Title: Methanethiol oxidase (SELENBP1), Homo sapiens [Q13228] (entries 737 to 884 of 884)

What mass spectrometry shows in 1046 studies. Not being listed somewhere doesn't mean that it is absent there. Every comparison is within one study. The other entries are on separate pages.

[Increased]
- elexacaftor/tezacaftor/ivacaftor therapy (3 months) vs before therapy, in cystic fibrosis [sputum of adults and adolescents]: 2.2x (n=33)
- primary ciliary dyskinesia vs cystic fibrosis before therapy [sputum of adults and adolescents]: 1.9x (n=29)
- 4 days vs 0 min of differentiation [human pluripotent stem cells differentiating into cerebral organoids]: 1.6x (n=4)
- 8 days vs 0 min of differentiation [human pluripotent stem cells differentiating into cerebral organoids]: 1.6x (n=4)
- postoperative leakage vs no leakage, day 1 after surgery [postoperative abdominal drain fluid from patients after pancreatic surgery]: 2x (n=14)
- chemotherapy vs DMSO [human SW620 colorectal adenocarcinoma cells expressing HLA-A*03:01]: 1.7x (n=3)
- doxycycline-induced EWSR1-FLI1 knockdown vs untreated [human TC-32 Ewing sarcoma cells with doxycycline-inducible EWSR1-FLI1 shRNA]: 5.1x (n=3)
- semantic dementia vs non-demented controls [laser-microdissected grey matter of temporal cortex from human post-mortem brain]: 2.8x (n=22)
- early-onset Alzheimer's disease vs age-matched cognitively unimpaired younger controls [post-mortem middle temporal lobe grey matter from human donors]: 2.4x (n=11)
- 2% DMSO vs N2B27 medium without DMSO [human naive pluripotent stem cells differentiated in 2D culture toward trophectoderm]: 1.5x
- temozolomide for 13 days vs untreated [human U251 glioblastoma cells under continuous temozolomide treatment]: 2.3x (n=5)
- recipients 4 weeks after transplantation vs donors before transplantation [urine of people in living kidney transplantation]: 1.6x (n=23)
- recipients 1 year after transplantation vs donors before transplantation [urine of people in living kidney transplantation]: 1.9x (n=4)
- reconditioning with whole blood vs decellularized [tissue-engineered human veins]: 3.5x (n=15)
- TA shRNA knockdown vs no knockdown, both with doxycycline for 9 days [human WaGa Merkel cell carcinoma cells]: 7.1x (n=3)
- TA shRNA knockdown vs wild type (10 days) [human WaGa Merkel cell carcinoma cells]: 2.9x (n=3)
- etoposide-resistant WERI-ETOR vs parental WERI-RB1 [human WERI-RB1 retinoblastoma cells]: 2.3x (n=5)
- MS chronic inactive lesion vs control white matter [laser-microdissected formalin-fixed post-mortem human brain tissue]: 3.3x (n=3)

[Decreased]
- long-term zinc treatment vs untreated [human 22Rv1 prostate cancer cells]: 1.8x (n=3)
- adrenocortical tumour vs normal adrenal tissue [adrenal gland tissue from children]: 4.2x (n=32)
- Crohn's disease affected area vs control [ascending colon biopsies from pediatric patients]: 3.5x (n=32)
- ulcerative colitis affected area vs control [ascending colon biopsies from pediatric patients]: 6.5x (n=30)
- Crohn's disease affected area vs non-affected area [ascending colon biopsies from pediatric patients]: 3.7x (n=32)
- ulcerative colitis affected area vs non-affected area [ascending colon biopsies from pediatric patients]: 7.2x (n=9)
- triple-negative breast tumor vs matched adjacent non-tumor tissue [surgically resected breast tissue from patients with triple-negative breast cancer]: 1.5x (n=9)
- BT-549 triple-negative breast cancer cells vs non-tumorigenic MCF-10A cells [human BT-549 breast cancer cells vs human MCF-10A breast epithelial cells]: 2.8x (n=9)
- alpha variant SARS-CoV-2 (7 days) vs not infected [human Calu-3 lung adenocarcinoma cells]: 1.4x (n=3)
- INCB054329 vs vehicle in DSP-corrected organoids [human pluripotent stem cell-derived cardiac organoids (DM-matured) with corrected DSP gene]: 1.5x (n=4)
- development group (neonates and infants) vs children and adults [brain microvessels isolated from post-mortem human cortex]: 3.2x (n=10)
- colon tumour vs non-tumour mucosa [extracellular vesicles isolated from the interstitium of human colon tissue]: 4.2x (n=10)
- primary colorectal cancer tumour vs normal colon tissue [formalin-fixed paraffin-embedded tissue from colorectal cancer patients]: 3.9x (n=16)
- colorectal cancer tumor vs adjacent normal tissue [colon tissue from colorectal cancer patients]: 2.6x (n=45)
- colorectal cancer vs adenoma [colorectal carcinoma tissue vs colorectal adenoma tissue]: 4.4x (n=30)
- colorectal adenocarcinoma vs matched benign colonic mucosa [colorectal adenocarcinoma tissue of colorectal cancer patients vs colonic mucosa of colorectal cancer patients]: 5x (n=15)
- 3D bioreactor vs 2D plate culture, supermeres [conditioned medium of human DiFi colorectal cancer cells]: 2.1x (n=3)
- invasive carcinoma vs FOXJ1-negative epithelium [laser-microdissected epithelial cells from human fallopian tube lesions and high-grade serous carcinoma]: 1.8x (n=6)
- non-peripartum cardiomyopathy vs healthy donors [left ventricular myocardium of adult women]: 1.4x (n=4)
- KRAS G13D vs wild-type KRAS expression [human HEK293 Flp-In T-REx cells with tetracycline-induced KRAS-APEX2 fusion]: 1.7x (n=3)
- chronic heat stress 39 °C for 1 day vs 37 °C, wild type [human HEK293T cells]: 1.7x (n=3)
- MLN4924 vs DMSO in complete medium [human HEK293T cells]: 1.9x (n=4)
- serum-free substitute vs fetal bovine serum at seeding, 1 week culture [3D spheroids of primary human hepatocytes]: 1.6x (n=4)
- HCMV infection (72 h) vs mock, in wild-type cells [human HFF-1 foreskin fibroblasts]: 2.2x (n=4)
- HCMV infection (72 h) vs mock, in ZAP knockout cells [human HFF-1 foreskin fibroblasts]: 2x (n=4)
- day 7 of neuronal induction vs undifferentiated iPSCs [human iPSC-derived cells carrying doxycycline-inducible NGN2, cultured feeder-free]: 1.9x (n=3)
- iPSC 201B7 vs parental dermal fibroblasts [human induced pluripotent stem cells 201B7 vs human dermal fibroblasts HDF1388 in culture]: 2.6x (n=3)
- lesional vs non-lesional skin of psoriasis patients [laser-microdissected inner epidermis (excluding stratum corneum) of human skin biopsies]: 2.1x (n=8)
- lesional psoriasis skin vs healthy control skin [laser-microdissected inner epidermis (excluding stratum corneum) of human skin biopsies]: 2.2x (n=8)
- Crohn's disease vs healthy control [intestinal biopsies (ileum or colon) from newly diagnosed, treatment-naive patients and healthy controls]: 1.7x (n=67)
- 1000 nM PTN vs untreated [human iPSC-derived microglia-like cells]: 2.8x (n=4)
- day 5 vs day 0 of doxycycline-induced NGN3 differentiation [human NGN3-inducible iPSC-derived neurons (NGN3m line) differentiated in culture]: quantified only in Day 0 (n=3)
- day 5 vs day 3 of doxycycline-induced NGN3 differentiation [human NGN3-inducible iPSC-derived neurons (NGN3m line) differentiated in culture]: quantified only in Day 3 (n=3)
- day 4 of differentiation vs day 0 iPSCs [human Ff-I01 iPSCs differentiated into hepatocyte-like cells in 2D culture]: 1.6x (n=2)
- day 7 of differentiation vs day 0 iPSCs [human Ff-I01 iPSCs differentiated into hepatocyte-like cells in 2D culture]: 5.4x (n=3)
- day 9 of differentiation vs day 0 iPSCs [human Ff-I01 iPSCs differentiated into hepatocyte-like cells in 2D culture]: 3.1x (n=3)
- day 11 of differentiation vs day 0 iPSCs [human Ff-I01 iPSCs differentiated into hepatocyte-like cells in 2D culture]: 2x (n=3); this study has 2 more such comparisons
- chromophobe renal cell carcinoma tumour vs adjacent healthy kidney tissue [adjacent non-tumour kidney tissue from patients with chromophobe renal cell carcinoma]: 1.9x (n=10)
- polyomavirus BK nephropathy vs stable graft function control [formalin-fixed paraffin-embedded kidney transplant biopsies from patients]: 2.6x (n=5, technical repeats)
- hepatocellular carcinoma tumor vs adjacent non-tumor tissue [liver tissue from patients with hepatocellular carcinoma]: 3.3x (n=124)
- hepatocellular carcinoma tumor vs matched adjacent non-tumor tissue [liver tissue of hepatocellular carcinoma patients]: 3.4x (n=8)
- liver metastasis vs normal adjacent colon mucosa [liver tissue of patients with metastatic colorectal cancer vs colon tissue of patients with metastatic colorectal cancer]: 7.3x (n=4)
- lymphocyte-rich hepatocellular carcinoma vs adjacent normal tissue [formalin-fixed paraffin-embedded liver tissue from patients with hepatocellular carcinoma]: 2.1x (n=13)
- hepatocellular carcinoma tumor vs adjacent non-tumorous liver [immune cell-depleted cell pellets (tumor, hepatocyte and stromal cells) from liver tissue of patients with hepatocellular carcinoma]: 2.2x (n=29)
- severe alcohol-related hepatitis vs healthy liver [RIPA-soluble protein fraction of human liver tissue]: 3.4x (n=11)
- alcohol-related cirrhosis vs healthy liver [RIPA-soluble protein fraction of human liver tissue]: 2x (n=11)
- severe alcohol-related hepatitis vs alcohol-related cirrhosis [RIPA-soluble protein fraction of human liver tissue]: 1.7x (n=12)
- severe alcohol-related hepatitis vs healthy liver [RIPA-insoluble protein fraction of human liver tissue]: 3x (n=11)
- idiopathic pulmonary fibrosis vs control [lung tissue biopsies from adult patients]: 1.8x (n=11)
- lung adenocarcinoma vs matched adjacent normal lung [surgically resected lung tissue from lung adenocarcinoma patients]: 3.7x (n=22)
- lung tumor vs normal tumor-adjacent tissue [lung tissue of non-small cell lung cancer patients]: 4.7x (n=25)
- idiopathic pulmonary fibrosis vs non-ILD control [soluble protein fraction of human lung tissue]: 2.3x (n=5)
- fibrotic uninvolved airways vs non-fibrotic control airways [airway cells laser-microdissected from human lung tissue sections]: 1.7x (n=6)
- squamous cell carcinoma vs adenocarcinoma [early-stage non-small cell lung cancer tumours]: 1.8x (n=32)
- large cell carcinoma vs adenocarcinoma [early-stage non-small cell lung cancer tumours]: 1.8x (n=22)
- large cell neuroendocrine carcinoma vs adenocarcinoma [early-stage non-small cell lung cancer tumours]: 1.7x (n=10)
- squamous cell carcinoma vs adenocarcinoma [primary non-small cell lung tumours from patients]: 6.6x (n=24)
- transformed M1B26 cells vs MCF10A cells [FACS-sorted green-labelled human M1B26 cells (transformed MCF10A derivative) vs FACS-sorted red-labelled human MCF10A breast epithelial cells]: 2.6x (n=5)
- doxycycline-induced expanded PABPN1 (Ala16) vs vehicle [cytosolic fraction of human MB135 myoblasts with inducible PABPN1 Ala16]: 1.5x (n=3)
- co-culture with MDA-MB-231 cells (24 h, Transwell) vs culture alone [human MCF7 breast cancer cells]: 1.4x (n=3)
- FGF2 (24 h) vs control [human MCF-7 breast cancer cells]: 1.8x (n=3)
- Melbourne Medium vs conventional DMEM, both in 2D culture [human MCF-7 breast cancer cells]: 1.5x (n=4)
- MDA-MB-231 triple-negative breast cancer cells vs non-tumorigenic MCF-10A cells [human MDA-MB-231 breast cancer cells vs human MCF-10A breast epithelial cells]: 1.8x (n=9)
- PMA vs untreated [human MO3.13 oligodendroglial cell line]: 1.7x (n=3)
- blood frozen at -80 °C for 21 days vs fresh, ghosts [hemoglobin-depleted erythrocyte ghosts from human donor blood]: 74x (n=3)
- 48 h after enzymatic dissociation vs undissociated monolayer [human induced pluripotent stem cell-derived retinal pigment epithelium monolayers]: 2x (n=3)
- HFrEF without right ventricular dysfunction vs non-failing donor hearts [right ventricular myocardium of human hearts]: 2.1x (n=10)
- HFrEF with right ventricular dysfunction vs non-failing donor hearts [right ventricular myocardium of human hearts]: 2.9x (n=10)
- 10 µM TBBPS vs DMSO (4 days) [in vitro differentiated human SGBS adipocytes]: 1.6x (n=4)
- rosiglitazone vs DMSO (8 days) [in vitro differentiated human SGBS adipocytes]: 1.9x (n=3)
- 10 µM TBBPA vs DMSO (8 days) [in vitro differentiated human SGBS adipocytes]: 1.9x (n=4)
- 10 µM TBBPS vs DMSO (8 days) [in vitro differentiated human SGBS adipocytes]: 2.1x (n=4)
- 10 µM TCBPA vs DMSO (8 days) [in vitro differentiated human SGBS adipocytes]: 1.8x (n=4)
- lapatinib plus human serum vs lapatinib alone [human SK-BR-3 breast cancer cells]: 1.7x (n=2)
- lesional vs normally looking skin of psoriasis patients [skin biopsies of human volunteers and psoriasis patients]: 1.6x (n=5)
- 7 days after wounding vs 1 day after wounding [full-thickness skin biopsies from leg wounds of healthy older adults]: 1.4x (n=14)
- PRDX6 knockout vs wild type [human SNU475 hepatocarcinoma cells]: 2.4x (n=4)
- MZ1-resistant vs parental [human SUM159 breast cancer cells]: 1.8x (n=4)
- CKD stage 5 vs healthy controls [urine of adult people]: 3.5x (n=6)
- CKD stage 5 vs CKD stage 1 [urine of adult people]: 3.1x (n=9)
- July vs December sampling [0.2 µm-filtered soluble fraction of 24-h composite wastewater from the inlets of 10 wastewater treatment plants in Catalonia]: 3.5x (n=10)

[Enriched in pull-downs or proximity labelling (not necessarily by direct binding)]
- nanoparticle set B enrichment vs no nanoparticles [human cerebrospinal fluid peptides in the flow-through of mixed-mode anion exchange glycopeptide enrichment]: 3.8x (n=2)
- BRG1 immunoprecipitation vs IgG control [nuclear extracts of human embryonic stem cell-derived retinal pigmented epithelium (hES-RPE) cells]: quantified only in BRG1 IP (n=3)
- 3D spheres enriched for cancer stem cells vs adherent 2D culture [primary high-grade serous ovarian cancer cells derived from patient ascites and cultured ex vivo]: 2x (n=10)

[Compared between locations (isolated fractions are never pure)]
- embryonal carcinoma cells vs foreskin fibroblasts [Homo sapiens]: 11x lower (n=3)
- late vs early endosomes, infected without amphotericin B [Homo sapiens A549 cells]: 3.8x higher (n=3)
- adipocyte-fraction EVs vs stromal vascular fraction EVs [Homo sapiens extracellular vesicles]: 2.6x lower (n=11)
- primary adipocytes vs stromal vascular fraction [Homo sapiens]: 2.1x higher (n=7)
- anion exchange early peak vs protein extract [guanidine-HCl extracts of thoracic aortic aneurysm tissue from patients]: 2.2x lower (n=3)
- anion exchange late peak vs protein extract [guanidine-HCl extracts of thoracic aortic aneurysm tissue from patients]: 2.4x lower (n=4)
- heparin cation exchange peak vs protein extract [guanidine-HCl extracts of thoracic aortic aneurysm tissue from patients]: 3.2x lower (n=4)
- EV-rich SEC fraction vs bulk protein SEC fraction [Homo sapiens ascites]: 43x higher (n=12)
- density fraction 4 (endo-lysosomal-enriched EVs) vs fraction 1 (plasma membrane-enriched EVs) [extracellular vesicles isolated by density gradient from postmortem brain tissue of individuals with Alzheimer's disease]: 2.2x lower (n=8)
- density fraction 7 (mitochondria-enriched EVs) vs fraction 4 (endo-lysosomal-enriched EVs) [extracellular vesicles isolated by density gradient from postmortem brain tissue of individuals with Alzheimer's disease]: 1.6x lower (n=8)
- density fraction 8 vs fraction 1 [extracellular vesicles isolated by density gradient from postmortem brain tissue of individuals with Alzheimer's disease]: 3.3x lower (n=5)
- immune-enriched vs tumor-enriched cellular neighborhood [archival FFPE triple-negative breast cancer tissue, laser-microdissected cellular neighborhoods]: 1.8x lower (n=4)
- cancer-associated fibroblasts vs cancer cell lines [Homo sapiens]: 9.3x higher (n=3)
- artery vs adjacent parenchyma, non-demented control [Homo sapiens]: 5x higher (n=4)
- isolated cerebral vessels vs bulk cortical tissue [cortical brain tissue of healthy adult humans]: 3.7x lower (n=4)
- extracellular vesicles vs input CSF [Homo sapiens cerebrospinal fluid]: 2.1x lower (n=2, technical repeats)
- exomeres vs extracellular vesicle pellet, 2D culture [conditioned medium of human DiFi colorectal cancer cells]: 6.1x higher (n=3)
- supermeres vs extracellular vesicle pellet, 2D culture [conditioned medium of human DiFi colorectal cancer cells]: 13x higher (n=3)
- supermeres vs extracellular vesicle pellet, 3D culture [conditioned medium of human DiFi colorectal cancer cells]: 2.2x higher (n=3)
- embryonic stem cells vs foreskin fibroblasts [Homo sapiens]: 4.2x lower (n=3)
- epithelium overlying fibroblastic foci vs IPF alveoli [laser-capture microdissected formalin-fixed lung tissue from humans]: 1.9x lower (n=11)
- FOXJ1-positive vs FOXJ1-negative epithelium [laser-microdissected epithelial cells from human fallopian tube lesions and high-grade serous carcinoma]: 1.9x higher (n=25)
- fibroblastic focus vs adjacent alveoli [Homo sapiens]: 2.7x lower (n=6)
- fibroblastic foci vs IPF alveoli [laser-capture microdissected formalin-fixed lung tissue from humans]: 1.8x lower (n=12)
- fibroblasts vs iPSCs [Homo sapiens]: 1.9x higher (n=3)
- nuclear vs cytoplasmic fraction, mock-infected [Homo sapiens foreskin fibroblasts]: 7.3x lower (n=3)
- immortalized HCMEC/D3 cells vs primary HBMVEC [Homo sapiens]: 2.5x higher (n=3)
- nuclear fraction vs cytoplasmic fraction [Homo sapiens HEK293F cells]: quantified only in cytoplasm input (n=4)
- hepatic stellate cells vs hepatocytes [Homo sapiens]: 140x lower (n=3)
- HUVECs vs iPSCs [Homo sapiens]: 6x lower (n=3)
- KURAMOCHI vs NIHOVCAR3 cells [Homo sapiens]: 9.2x higher (n=6)
- KURAMOCHI vs CAOV3 cells [Homo sapiens]: 41x higher (n=6)
- liver sinusoidal endothelial cells vs hepatocytes [Homo sapiens]: 170x lower (n=3)
- MCF-7 vs HEK293 cells [Homo sapiens]: 19x higher (n=3)
- nucleus vs whole cell input [human neural stem cells]: 3.5x lower (n=4)
- nucleus vs cytosol [human neural stem cells]: 4.4x lower (n=4)
- hSYN1::dTomato+ neurons vs SOX2::EGFP+ progenitors at day 40 [Homo sapiens]: 1.6x lower (n=3)
- hSYN1::dTomato+ neurons vs SOX2::EGFP+ progenitors at day 60 [Homo sapiens]: 1.7x lower (n=3)
- hSYN1::dTomato+ neurons vs SOX2::EGFP+ progenitors at day 90 [Homo sapiens]: 1.4x lower (n=3)
- islets vs exocrine tissue, non-pregnant [Homo sapiens]: 2.1x lower (n=6)
- large EVs vs small EVs, both from non-demented controls [Homo sapiens prefrontal cortex]: 6.6x higher (n=3, technical repeats)
- red blood cells vs dermal interstitial fluid [Homo sapiens]: 20x higher (n=5)
- RKO cells vs iPSCs [Homo sapiens]: 9.9x lower (n=3)
- fibroblast-like synoviocytes vs mesenchymal stromal cells [Homo sapiens]: 9.7x higher (n=5)
- extruded nanovesicles vs whole cell lysate [Homo sapiens trophectoderm stem cells]: 2.4x lower (n=5)
- whole adipose tissue vs stromal vascular fraction [Homo sapiens]: 2.3x higher (n=7)